Haloferax volcanii hisF imidazole glycerol-phosphate synthase subunit HisF [HVO_1044]

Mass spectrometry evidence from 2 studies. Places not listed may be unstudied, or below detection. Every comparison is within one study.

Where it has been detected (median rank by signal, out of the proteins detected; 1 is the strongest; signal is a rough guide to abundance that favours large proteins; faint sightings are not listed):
• cultured cells [#480 of 2200 (1 study)]

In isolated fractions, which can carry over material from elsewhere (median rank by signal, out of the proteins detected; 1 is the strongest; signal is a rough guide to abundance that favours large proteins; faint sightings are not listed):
• cultured cells, soluble fraction [#270 of 2200 (1 study)]
• cultured cells, membranes [#600 of 2200 (1 study)]